Pseudomonas putida PP_0750 – Aminopeptidase

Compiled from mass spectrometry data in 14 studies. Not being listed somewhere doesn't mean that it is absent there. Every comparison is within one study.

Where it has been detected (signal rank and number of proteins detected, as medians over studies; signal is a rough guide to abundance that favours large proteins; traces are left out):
cultured cells: rank 510 of 2000 (14 studies, middle half 470 to 550)

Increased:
30 mM NaF vs no NaF in PP_3125 deletion, in Pseudomonas putida KT2440 cells in early exponential growth: 1.8x (n=3)

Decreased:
glucose with acetate vs glucose alone, in Pseudomonas putida KT2440 wild-type strain cultures: 1.6x (n=3)
0.5 uM PQQ vs DMSO, start-phase culture, in Pseudomonas putida KT2440 cells: 1.5x (n=4)
50 uM PQQ vs DMSO, start-phase culture, in Pseudomonas putida KT2440 cells: 1.6x (n=4)